Title: B4E2K2 – cDNA FLJ55665, highly similar to A-kinase anchor protein 2 in Homo sapiens

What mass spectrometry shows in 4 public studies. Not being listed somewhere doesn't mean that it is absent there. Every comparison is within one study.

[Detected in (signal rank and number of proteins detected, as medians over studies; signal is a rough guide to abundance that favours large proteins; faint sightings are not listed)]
coronary artery smooth muscle cells — rank 2000 of 3600 (2 studies, 1700 to 2300)
U-87 MG cells — rank 4200 of 7400 (1 study)

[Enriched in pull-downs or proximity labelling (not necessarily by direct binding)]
APEX2-HspB2 with equimolar HspB3 vs APEX2-NLS control — streptavidin pull-downs of biotinylated proteins from human HEK293T cells — 3.3-fold (n=2)